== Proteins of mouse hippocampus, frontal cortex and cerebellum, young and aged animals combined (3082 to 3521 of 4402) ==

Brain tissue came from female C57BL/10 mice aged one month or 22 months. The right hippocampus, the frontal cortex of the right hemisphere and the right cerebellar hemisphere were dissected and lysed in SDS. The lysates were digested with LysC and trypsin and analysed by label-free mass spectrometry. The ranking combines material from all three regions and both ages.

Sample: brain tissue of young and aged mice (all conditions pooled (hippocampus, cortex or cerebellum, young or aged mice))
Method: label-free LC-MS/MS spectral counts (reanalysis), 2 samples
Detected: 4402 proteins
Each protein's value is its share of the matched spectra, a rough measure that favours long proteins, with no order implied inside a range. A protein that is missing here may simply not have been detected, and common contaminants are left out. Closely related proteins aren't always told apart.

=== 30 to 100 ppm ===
A1bg
Aarsd1
Abca2
Abcb8
Abcd2
Abcd3
Abcf3
Abcg2
Abhd14b
Acads
Acot2
Acsl4
Acyp2
Adam10
Adarb1
Adck1
Adcy1
Ado
Adprs
Afg1l
Agtpbp1
Aida
Ajm1
Akap10
Akap17a
Akt1
Alg5
Anapc1
Ankle2
Anxa4
Ap3b1
Ap3s2
Apba1
Apba2
Apbb1
Apip
Apod
Apoo
Arfip2
Arhgef18
Arl15
Arl6
Arl6ip1
ASPH
Atg3
Babam1
Babam2
Bag1
Bcam
Bcap29
Bckdha
Bcl7a
Becn1
Bles03
Bptf
Brk1
C2cd5
Cab39l
Cacna1g
Cacnb3
Carhsp1
Cars2
Cav1
Cbln1
Cdc23
Cdipt
Cdk11b
Cdk19
Celf4
Cert1
Cetn2
Champ1
Chmp1b1
Chmp2b
Chtop
Cirbp
Cldnd1
Clptm1
Cmtm5
Cnnm3
Cnot10
Cnot2
Cnot9
Cnpy3
Cnst
Cntn3
Cog7
Cope
Coro6
Cox20
Cpd
Cpm
Cpne8
Cpsf3
Cracd
Crip1
Crot
Crppa
Crtc1
Cspg4
Cstf3
Ctif
Ctsa
Cyp2d22
Cyp46a1
D17h6s53e
Daglb
Dcun1d2
Ddah2
Ddc
Ddx18
Ddx21
Dhx29
Dkc1
Dnajb1
Dock10
Dpy30
Dtymk
Dzank1
Ebp
Ecsit
Efnb2
Eif2b4
Eif3g
Eif3k
Eloa
Elovl5
Elp2
Elp3
Eps8l2
Erbin
Ero1a
Evl
F13a1
F8a1
Fads2
Faim
Fam234a
Fam91a1
Fen1
Fer
Fhip2a
Fhit
Fn1
Fryl
Fsip2
Galk2
Ganc
Garnl3
Gcdh
Gde1
Gemin5
Gfpt1
Gfus
Gipc1
Glipr2
Gns
GOLGA7B
Golm2
Gprasp2
Gpt
Gpx1
Gria3
Grip1
Grsf1
Hacl1
Hccs
Hdac11
Hdac4
Hid1
Hm13
Hmgb3
Hmgcs2
Hmgn5
Htra2
Hypk
Icam5
Icmt
Ighg2b
Ighm
Inpp4b
Inpp5b
Insr
Iqcb1
Irgq
Iscu
Isoc2a
Itga1
Itm2b
Itpk1
Iws1
Kcnd3
Kcnq2
Kif3c
Lama4
Lamp1
Lamp2
Lamp5
Lars2
Lgalsl
Lgi3
Lias
Lima1
Lman2l
Lrrc4b
Lrrc59
Lsm14a
Lsm2
Lsm4
Lsm7
Ltn1
Lypla1
Lyrm9
Mad1l1
Map2k7
Map3k5
Map7
Mbd3
Mcam
Mertk
Mettl26
Mfap1a
Micos10
Micos13
Mlycd
Mob1b
Mpdz
Mpp7
Mpv17
Mrpl15
Mrpl22
Mrpl37
Mrpl46
Mrpl49
Mrpl9
Mrps10
Mrps11
Mrto4
Msrb2
Mtif2
Mtnd1
Myof
Naa25
Nars2
Ndel1
Ndufs8
Nfib
Niban2
Nid2
Nlgn2
Npepl1
Nrbp2
Nrxn2
Nsg1
Nt5c
Nt5c1a
Ntrk3
Nudcd1
Nudt10
Nudt3
Nup133
Nup153
Nup54
Osgep
Otud6b
Oxnad1
Pacsin3
Paf1
Pak3
Pald1
Pbrm1
Pbxip1
Pcnp
Pcsk6
Pde1c
Pde5a
Pdk1
Pdp1
Pet100
Pfkfb2
Phactr1
Pi4kb
Pigk
Pigs
Pik3ca
Pin4
Pitpnm3
Pkn1
Pla2g7
Pld2
Plpp3
Pmm1
Pnma8b
Poglut1
Ppcs
Ppif
Ppil1
Ppm1l
Ppp1r11
Ppp1r1a
Ppp2r5c
Ppp4r2
Ppp4r4
Prkab2
Prkra
Prom1
Prp4k
Prpf38a
Psmd10
Psme2
Psmf1
Ptar1
Ptgr1
Ptprm
Ptrhd1
Pum1
Pum2
Pycr3
Q91V76, Ester hydrolase C11orf54 homolog
Q9CYI0, Protein Njmu-R1
Q9D937, Uncharacterized protein C11orf98 homolog
Qki
Rab22a
Rab28
Rab4a
Rab6a
Rab9b
Rac3
Rars2
Rasgrp1
Rbm12
Rbm15
Rbm22
Rbsn
Rbx1
Rcan1
Rcc1
Rcn1
Reps2
Rexo2
Rgs10
Rilpl1
Rmc1
Rmdn2
Robo1
Rpa1
Rpl28
Rpl38
Rprd1b
Rps27
Rsf1
Rtf1
Rufy2
Sash1
Sbds
Sco1
Sdr39u1
Sec11a
Sec24a
Seh1l
Serpina1a
Sf3b4
Slc1a4
Slc25a42
Slc33a1
Slc38a2
Slc43a2
Slc9a6
Smarca4
Smarcb1
Smpd1
Smyd5
Snap29
Snrnp40
Snx12
Snx13
Snx17
Spast
Speg
Spock2
Srsf6
Ssr1
Stk32c
Stk4
Stom
Stt3a
Stx16
Stxbp6
Sv2c
Syngr1
Sypl1
Taok2
Tars2
Tbc1d17
Tbl2
Tceal5
Tcp11l1
Terf2
Tex2
Tgoln1
Thtpa
Tia1
Timm13
Tmcc1
Tmem106b
Tmem11
Tmem256
Tmem87a
Tomm40
Tor1aip1
Trappc5
Tsc2
Tsc22d1
Tsr2
Ttc9
Ttpal
Tusc3
Txn2
Txndc17
Txnl4a
U5LP42, Anti-H5N1 hemagglutinin monoclonal anitbody H5M9 heavy chain
Ube2l3
Ubl4a
Ubxn4
Uck1
Uprt
Uqcc2
Usp39
Vamp4
Vps4a
Vti1b
Wipf2
Wrnip1
Ybx1
Yeats4
Zdhhc17
Zmat2
Zpr1
Zwint
Zyg11b